# Rhodotorula toruloides V-type proton ATPase subunit F (RHTO_05261)

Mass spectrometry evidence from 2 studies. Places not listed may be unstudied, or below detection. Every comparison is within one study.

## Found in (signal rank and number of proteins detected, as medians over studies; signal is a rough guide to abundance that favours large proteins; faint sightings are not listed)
cultured cells [rank 1800 of 3000 (2 studies, 1600 to 1900)]

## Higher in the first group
xylose vs glucose as sole carbon source, in Rhodotorula toruloides CBS 14 cells grown in batch bioreactor cultures under nitrogen limitation: 2x (n=3)
120 h stationary phase vs 48 h exponential phase, in Rhodotorula toruloides cells grown on xylose in batch bioreactors: 2.5x (n=3)
168 h late stationary phase vs 48 h exponential phase, in Rhodotorula toruloides cells grown on xylose in batch bioreactors: 2.8x (n=3)